MMP0447 (Nitrogenase related protein) in Methanococcus maripaludis

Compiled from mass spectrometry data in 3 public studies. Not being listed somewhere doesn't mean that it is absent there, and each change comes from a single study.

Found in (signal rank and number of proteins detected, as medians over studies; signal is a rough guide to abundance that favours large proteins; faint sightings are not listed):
• cultured cells (Methanococcus maripaludis with Desulfovibrio vulgaris) — no. 780 of 3000 (1 study)
• cultured cells — no. 490 of 730 (3 studies, 450 to 650)

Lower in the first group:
• HR2 coculture sample 300 vs ancestral coculture, in syntrophic coculture of Methanococcus maripaludis and Desulfovibrio vulgaris: 2.6× (n=5)
• HR2 coculture sample 1000 vs ancestral coculture, in syntrophic coculture of Methanococcus maripaludis and Desulfovibrio vulgaris: 1.8× (n=5)